**XRCC1 (DNA repair protein XRCC1) in Homo sapiens (entries 1 to 251 of 754)**

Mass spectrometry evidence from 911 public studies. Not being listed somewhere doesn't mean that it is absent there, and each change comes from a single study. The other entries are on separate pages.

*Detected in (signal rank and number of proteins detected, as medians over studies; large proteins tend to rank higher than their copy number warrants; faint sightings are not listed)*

* Mast97 cells; no. 690 of 8700 (1 study)
* KCNR cells; no. 690 of 8700 (1 study)
* medulloblastoma tumor; no. 710 of 8300 (1 study)
* MAST109 cells; no. 730 of 8700 (1 study)
* Flp-In T-REx 293 cells; no. 930 of 8300 (1 study)
* embryoid bodies; no. 990 of 7200 (1 study)
* Huh7 cells (Homo sapiens with MERS coronavirus); no. 980 of 6900 (1 study)
* HEK293T cells (Homo sapiens with Severe acute respiratory syndrome coronavirus 2); no. 880 of 5200 (1 study)
* LP-1 cells; no. 1200 of 8100 (1 study)
* medulloblastoma; no. 1100 of 7700 (2 studies, 680 to 1600)
* telencephalic organoids; no. 1000 of 5900 (1 study)
* CD34+ hematopoietic stem/progenitor cells; no. 1100 of 7000 (1 study)
* neural progenitor cells; no. 1200 of 7300 (3 studies, 1000 to 1300)
* OPM-2 cells; no. 1200 of 8100 (1 study)
* NCM460 cells; no. 500 of 1300 (1 study)
* mammary xenograft tumor (Homo sapiens with Mus musculus); no. 1200 of 8100 (1 study)
* neurons; no. 1100 of 5800 (1 study)
* prostate tumor orthograft (Homo sapiens with Mus musculus); no. 760 of 3000 (1 study)
* U1 cells (Homo sapiens with Human immunodeficiency virus 1); no. 1100 of 6400 (1 study)
* K029A cells; no. 1200 of 6600 (1 study)
* DAOY cells; no. 1100 of 5900 (2 studies, 610 to 1600)
* double-positive cells; no. 1100 of 5800 (1 study)
* NCI-H660 cells; no. 1400 of 9500 (1 study)
* ventricular zone; no. 740 of 2600 (1 study)
* T-ALL cells; no. 1000 of 4800 (2 studies, 860 to 1200)
* D283 Med cells; no. 1400 of 9600 (1 study)
* NCI-H929 cells; no. 1400 of 8500 (1 study)
* hESC-derived organoids; no. 1300 of 7200 (1 study)
* HEK293 Flp-In cells; no. 1400 of 8400 (1 study)
* JJN-3 cells; no. 1400 of 8400 (1 study)
* RCC4 cells; no. 1200 of 6300 (1 study)
* SEM cells; no. 1400 of 8100 (1 study)
* KURAMOCHI cells; no. 1100 of 5100 (1 study)
* ovarian clear cell carcinoma cells; no. 1300 of 6100 (1 study)
* IGROV1 cells; no. 1200 of 5200 (1 study)
* HT-29 cells; no. 1400 of 7100 (6 studies, 1100 to 2800)
* Huh7 cells (Homo sapiens with Severe acute respiratory syndrome coronavirus 2); no. 1300 of 5900 (2 studies, 1200 to 1300)
* NBL-S cells; no. 1000 of 3900 (1 study)
* lymphoma cell lines; no. 1600 of 9100 (1 study)
* MUTZ-3 cells; no. 1100 of 4200 (1 study)
* OVCAR-3 cells; no. 1600 of 8700 (2 studies, 1400 to 1800)
* MD55A3 cells; no. 1500 of 7700 (1 study)
* OV81.2 cells; no. 1400 of 7200 (1 study)
* HaCaT cells (Homo sapiens with Human alphaherpesvirus 1); no. 1300 of 5800 (1 study)
* 1321N1 cells; no. 1800 of 11000 (1 study)
* TIG-3 cells; no. 1400 of 6700 (1 study)
* NCI-H292 cells; no. 1300 of 6000 (1 study)
* 293T cells (Homo sapiens with Severe acute respiratory syndrome coronavirus 2); no. 1500 of 7600 (1 study)
* A549-hACE2 cells; no. 1400 of 6700 (1 study)
* pluripotent stem cells; no. 1300 of 5600 (1 study)
* QBI-293 cells; no. 1500 of 7000 (1 study)
* stem cell-derived cerebral organoids; no. 1300 of 5600 (1 study)
* H9 embryonic stem cells; no. 1200 of 4600 (1 study)
* Jurkat cells; no. 1400 of 5900 (18 studies, middle half 1200 to 1700)
* A549-hACE2 cells (Homo sapiens with Severe acute respiratory syndrome coronavirus 2); no. 1500 of 6700 (1 study)
* LS180 cells; no. 1900 of 11000 (1 study)
* iPSC-derived neuronal cells; no. 1600 of 7600 (1 study)
* AML blasts; no. 1400 of 5800 (2 studies, 950 to 1800)
* MelJuSo cells; no. 1500 of 6700 (1 study)
* tumor; no. 1500 of 6200 (1 study)
* VL-17A cells; no. 1500 of 6100 (1 study)
* iPSC-derived neural cells; no. 1700 of 8300 (1 study)
* JeKo-1 cells; no. 1400 of 5500 (1 study)
* Flp-In 293 cells; no. 1700 of 7700 (1 study)
* NALM-6 cells; no. 1700 of 8100 (1 study)
* trophectoderm-like cells; no. 1800 of 8600 (1 study)
* induced pluripotent stem cells; no. 1600 of 7200 (19 studies, middle half 1400 to 1900)
* MV4-11 cells; no. 1500 of 6300 (6 studies, 940 to 2900)
* cervical squamous cell carcinoma cells; no. 1500 of 6300 (1 study)
* SK-MEL-28 cells; no. 1600 of 7000 (2 studies, 1200 to 2000)
* HCCLM3 cells; no. 1500 of 5800 (1 study)
* MOLT-4 cells; no. 1500 of 5600 (2 studies, 1100 to 1900)
* peripheral blood leukocytes; no. 1200 of 4100 (1 study)
* B-ALL cells; no. 840 of 1800 (1 study)
* MNT-1 cells; no. 1500 of 5800 (2 studies, 1400 to 1500)
* SCC61 cells; no. 1100 of 3300 (1 study)
* COR-L24 cells; no. 1800 of 8500 (1 study)
* H441 cells; no. 1700 of 7600 (3 studies, 650 to 2000)
* A2780 cells; no. 1700 of 7300 (3 studies, 1200 to 1700)
* KYSE-270 cells; no. 1800 of 8300 (1 study)
* HEK293 cells; no. 1600 of 6000 (44 studies, middle half 1300 to 2100)
* OV231 cells; no. 1700 of 7200 (1 study)
* SK-N-SH cells (Homo sapiens with Severe acute respiratory syndrome coronavirus 2); no. 1400 of 4600 (1 study)
* RPMI-8226 cells; no. 1600 of 6200 (2 studies, 1200 to 2100)
* iPSC-derived cardioids; no. 1400 of 4600 (1 study)
* giant cell tumor of bone cells; no. 1700 of 7000 (1 study)
* RC-K8 cells; no. 1800 of 7800 (1 study)
* bone marrow plasma cells; no. 1500 of 4900 (2 studies, 1100 to 1800)
* glioma stem cells; no. 1800 of 7000 (3 studies, 1400 to 2900)
* SK-N-BE(2) cells; no. 1700 of 6600 (2 studies, 1300 to 2100)
* endothelial colony forming cells; no. 1900 of 8300 (1 study)
* EOL-1 cells; no. 1600 of 5900 (1 study)
* cancer cell lines; no. 1800 of 6900 (2 studies, 1500 to 2000)
* SNU-423 cells; no. 1700 of 6600 (1 study)
* neural stem cells; no. 1900 of 8400 (2 studies, 1500 to 2300)
* Kasumi-1 cells; no. 1500 of 5200 (2 studies, 1100 to 1900)
* NB1 cells; no. 1900 of 8300 (2 studies, 1300 to 2600)
* Huh7 cells; no. 1800 of 7500 (8 studies, middle half 1500 to 2200)
* embryonic stem cells; no. 1800 of 7100 (6 studies, 1100 to 2700)
* SH-SY5Y cells; no. 1800 of 7500 (13 studies, middle half 1500 to 2000)
* VCaP cells; no. 1700 of 6300 (2 studies, 1100 to 2300)
* iPSC-derived podocytes; no. 1200 of 3400 (1 study)
* OCI-AML2 cells; no. 1600 of 5200 (2 studies, 1200 to 1900)
* Ewing sarcoma cells; no. 1800 of 7300 (1 study)
* neural stem cell spheroids; no. 1100 of 2600 (1 study)
* KMS-34 cells; no. 1500 of 4700 (1 study)
* iPSC-derived cardiomyocyte differentiation culture; no. 1400 of 4400 (1 study)
* MEG-01 cells; no. 1900 of 7300 (2 studies, 1800 to 1900)
* A549 cells (Homo sapiens with Human adenovirus C serotype 5); no. 1600 of 5600 (1 study)
* Calu-3 cells; no. 1900 of 7400 (2 studies, 1300 to 2400)
* PL-21 cells; no. 1700 of 5700 (1 study)
* mammary epithelial and breast cancer cell lines; no. 1400 of 4300 (1 study)
* HEL92.1.7 cells; no. 1700 of 5800 (1 study)
* iPSC-derived midbrain progenitor cells; no. 1800 of 6700 (1 study)
* Hep3B2.1-7 cells; no. 1800 of 6600 (1 study)
* CaOV3 cells; no. 1600 of 5000 (1 study)
* frontal lobe; no. 1200 of 3000 (1 study)
* SaOS-2 cells; no. 1600 of 5400 (2 studies, 770 to 2500)
* brain endothelial cells; no. 2100 of 8500 (1 study)
* KG-1a cells; no. 1700 of 6000 (1 study)
* MOLM-13 cells; no. 1700 of 5800 (3 studies, 1500 to 1800)
* A-498 cells; no. 1900 of 7400 (1 study)
* RD cells; no. 2000 of 7700 (2 studies, 1800 to 2200)
* CHP-212 cells; no. 980 of 1900 (1 study)
* KM12 cells; no. 1700 of 5500 (2 studies, 1200 to 2200)
* SK-OV-3 cells; no. 1600 of 4800 (3 studies, 1500 to 1800)
* SW480 cells; no. 1900 of 6900 (7 studies, 1100 to 3500)
* MEL202 R625G-DEG cells; no. 2000 of 7900 (1 study)
* epidermis; no. 1200 of 2600 (1 study)
* OCI-AML3 cells; no. 1600 of 5200 (2 studies, 1300 to 2000)
* osteosarcoma cells; no. 1900 of 7100 (1 study)
* KG-1 cells; no. 1800 of 6000 (1 study)
* lung adenocarcinoma cells; no. 1900 of 7100 (2 studies, 760 to 3100)
* bone marrow mesenchymal stem cells; no. 1900 of 7100 (1 study)
* aortic endothelial cells; no. 2100 of 8600 (1 study)
* neutrophils; no. 1500 of 3900 (2 studies, 1100 to 1800)
* Merkel cell carcinoma xenograft tumor (Homo sapiens with Mus musculus); no. 2400 of 11000 (1 study)
* SKOV3-IP1 cells; no. 1800 of 6300 (1 study)
* T24 cells; no. 1800 of 5700 (3 studies, 1500 to 2500)
* NCI-H1568 cells; no. 2000 of 7200 (1 study)
* MDA-MB-468 cells; no. 1800 of 6200 (4 studies, 1500 to 2600)
* AGS cells; no. 1700 of 5300 (3 studies, 1500 to 1900)
* CD8+ CAR-T cells; no. 1900 of 6400 (1 study)
* AMO-1 cells; no. 1500 of 3900 (2 studies, 780 to 2200)
* diffuse intrinsic pontine glioma cells; no. 1200 of 2600 (1 study)
* SW1990 cells; no. 2000 of 7000 (1 study)
* BLM cells; no. 2100 of 7700 (1 study)
* TEX cells; no. 1900 of 6800 (1 study)
* SeAx cells; no. 1400 of 3500 (1 study)
* mobilized peripheral blood CD34+ cells; no. 2100 of 8300 (1 study)
* HAP1 cells; no. 2000 of 7100 (10 studies, middle half 1700 to 2200)
* HMy2.C1R cells; no. 2100 of 7700 (1 study)
* SUP-T1 cells; no. 1300 of 3100 (1 study)
* cortical plate; no. 1200 of 2600 (1 study)
* NIH:OVCAR-3 cells; no. 1700 of 4900 (1 study)
* OVSAHO cells; no. 1700 of 5000 (1 study)
* AC16 cells (Homo sapiens with Severe acute respiratory syndrome coronavirus 2); no. 1600 of 4400 (1 study)
* iPSC-derived cardiac cells; no. 2000 of 6800 (1 study)
* HPB-ALL cells; no. 1400 of 3200 (1 study)
* KM12C cells; no. 2000 of 6800 (1 study)
* SU.86.86 cells; no. 2100 of 7900 (1 study)
* RS4;11 cells; no. 1800 of 5800 (1 study)
* 22Rv1 cells; no. 1700 of 5200 (7 studies, 950 to 2300)
* T47D cells; no. 1800 of 5600 (5 studies, 1600 to 2600)
* HL-60 cells; no. 1800 of 5500 (4 studies, 900 to 2500)
* H1299 cells; no. 1900 of 5900 (2 studies, 1200 to 2500)
* colon; no. 1600 of 4400 (3 studies, 1600 to 2400)
* HPAC cells; no. 1900 of 6100 (1 study)
* PLB-985 cells; no. 1900 of 5900 (1 study)
* gastric cancer cell lines; no. 2100 of 7500 (1 study)
* BxPC-3 cells; no. 1400 of 3400 (2 studies)
* LPS141 cells; no. 2000 of 6600 (1 study)
* RD cells (Homo sapiens with Enterovirus A71); no. 1200 of 2600 (1 study)
* UT-7 cells; no. 1900 of 5900 (1 study)
* ML-2 cells; no. 1900 of 5800 (1 study)
* hematopoietic stem cells; no. 1400 of 3500 (1 study)
* JHOC-5 cells; no. 2000 of 6900 (2 studies, 1500 to 2600)
* MIA PaCa-2 cells; no. 1900 of 6100 (9 studies, middle half 1900 to 2300)
* HaCaT cells; no. 1900 of 5800 (5 studies, 1500 to 2900)
* testis; no. 1900 of 5700 (1 study)
* head and neck squamous cell carcinoma tumor; no. 2400 of 9200 (1 study)
* iPSC-derived neurons; no. 2000 of 6800 (6 studies, 1100 to 4500)
* 293T cells; no. 1800 of 5400 (2 studies, 1500 to 2200)
* fibroblasts (Homo sapiens with Murine respirovirus); no. 2100 of 7300 (1 study)
* ALL-SIL cells; no. 1400 of 3300 (1 study)
* TT cells; no. 2200 of 8100 (1 study)
* P12-ICHIKAWA cells; no. 1400 of 3300 (1 study)
* KARPAS-45 cells; no. 1400 of 3400 (1 study)
* leukemic stem/progenitor cells; no. 2200 of 7800 (1 study)
* SNU-C5 cells (Homo sapiens with Escherichia coli); no. 2400 of 9100 (1 study)
* acute myeloid leukemia cells; no. 1700 of 4300 (1 study)
* pancreatic cancer cells; no. 2100 of 7000 (2 studies, 1600 to 2700)
* MM.1S cells; no. 1900 of 5600 (8 studies, middle half 1600 to 2200)
* low-grade serous ovarian carcinoma cell lines; no. 1900 of 5500 (1 study)
* U937 cells; no. 1900 of 5800 (5 studies, 1100 to 2300)
* PEER cells; no. 1500 of 3400 (1 study)
* MCF-7 cells; no. 2000 of 6400 (21 studies, middle half 1700 to 2300)
* NB4 cells; no. 1800 of 4900 (2 studies, 1700 to 1800)
* patient-derived glioblastoma cells; no. 1600 of 4100 (1 study)
* aortic smooth muscle cells; no. 1800 of 5300 (1 study)
* imBMEP-A cells; no. 1500 of 3500 (1 study)
* ERα-CALUX cells; no. 1800 of 4700 (1 study)
* A549 cells; no. 2000 of 6400 (25 studies, middle half 1700 to 2600)
* 1411H cells; no. 1200 of 2100 (1 study)
* HEK293A cells; no. 1700 of 4400 (1 study)
* pluripotent stem cell-derived neurons; no. 1600 of 4100 (1 study)
* LOUCY cells; no. 1600 of 3600 (1 study)
* SK-MEL-147 cells; no. 2300 of 8000 (1 study)
* lung endothelial cells; no. 2400 of 8500 (1 study)
* SW1463 cells; no. 2400 of 8600 (1 study)
* SU-DIPGXIII cells; no. 1300 of 2600 (1 study)
* naive T cells; no. 1900 of 5400 (1 study)
* cultured cancer cells; no. 2400 of 8300 (1 study)
* BT-474 cells; no. 2000 of 5800 (4 studies, 1500 to 2200)
* osteoblasts; no. 2200 of 7100 (1 study)
* SK-BR-3 cells; no. 1900 of 5600 (3 studies, 1100 to 2800)
* EBC-1 cells; no. 1800 of 5000 (2 studies, 1800 to 1900)
* midbrain organoids; no. 2100 of 6300 (1 study)
* kidney endothelial cells; no. 2400 of 8500 (1 study)
* MOLT-16 cells; no. 1500 of 3400 (1 study)
* LNCaP AI cells; no. 2200 of 6700 (1 study)
* LM2 cells; no. 2300 of 7400 (1 study)
* SNU-C5 cells; no. 2400 of 8000 (1 study)
* brainstem organoids; no. 1400 of 3000 (1 study)
* induced neurons; no. 2000 of 5900 (5 studies, 900 to 3400)
* T-REx-293 cells; no. 2200 of 7100 (2 studies, 2100 to 2400)
* spleen; no. 1500 of 3200 (1 study)
* A549 cells (Homo sapiens with Influenza A virus); no. 2200 of 7100 (4 studies, 1800 to 2700)
* PNT1A cells; no. 1900 of 5300 (1 study)
* BJ-5ta cells; no. 2100 of 6400 (1 study)
* CD4+ T cells; no. 1900 of 5200 (4 studies, 1300 to 2500)
* HEK293T cells; no. 2000 of 5600 (37 studies, middle half 1500 to 2200)
* MKL-1 cells (Homo sapiens with Merkel cell polyomavirus); no. 1700 of 3900 (1 study)
* BT-549 cells; no. 2200 of 7000 (3 studies, 1800 to 2300)
* HEL cells; no. 2000 of 5500 (1 study)
* cerebral organoids; no. 2100 of 6100 (7 studies, 1200 to 2500)
* U-87 MG cells; no. 2400 of 7900 (2 studies, 2100 to 2700)
* Caki-2 cells; no. 1500 of 3300 (1 study)
* lentoid bodies; no. 2500 of 8700 (1 study)
* C-28/I2 cells; no. 1700 of 3800 (1 study)
* BE(2)-C cells; no. 2000 of 5400 (2 studies, 1900 to 2100)
* LN-229 cells; no. 1500 of 2900 (1 study)
* iPSC-derived astrocytes (Homo sapiens with JC polyomavirus); no. 2400 of 7600 (1 study)
* A431 cells; no. 2400 of 7900 (3 studies, 1500 to 3000)
* NLF cells; no. 1600 of 3600 (1 study)
* memory T cells; no. 2000 of 5500 (1 study)
* HT-1080 cells; no. 2200 of 6600 (4 studies, 1600 to 2900)
* CCRF-CEM cells; no. 1700 of 3600 (1 study)
* U2OS cells; no. 2200 of 6400 (15 studies, middle half 2000 to 2700)
* peripheral blood mononuclear cells; no. 2200 of 6100 (4 studies, 1200 to 3500)
* SD-1 cells; no. 2100 of 5700 (1 study)